ASPSCR1, ASPSCR1 tether for SLC2A4, UBX domain containing in Sus scrofa

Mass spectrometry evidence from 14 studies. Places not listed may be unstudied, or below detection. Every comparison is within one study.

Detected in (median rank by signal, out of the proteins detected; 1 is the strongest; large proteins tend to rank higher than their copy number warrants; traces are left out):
cerebral cortex: no. 1700 of 4600 (1 study)
caudate nucleus: no. 1900 of 5100 (1 study)
liver: no. 2100 of 5600 (1 study)
skeletal muscle: no. 1600 of 3000 (1 study)
endometrium: no. 2100 of 5100 (1 study)
pancreas: no. 2400 of 6500 (2 studies, 1500 to 3300)
lung lower lobe: no. 1800 of 3200 (1 study)
pancreatic ductal organoids: no. 2900 of 8300 (1 study)
lung upper lobe: no. 1800 of 2900 (1 study)
kidney: no. 1900 of 3300 (1 study)
lung: no. 2400 of 4600 (1 study)
longissimus dorsi muscle: no. 2600 of 5100 (1 study)
lung: no. 3700 of 6100 (1 study)
pituitary gland: no. 3800 of 6400 (1 study)
anterior pituitary cells: no. 4000 of 6400 (1 study)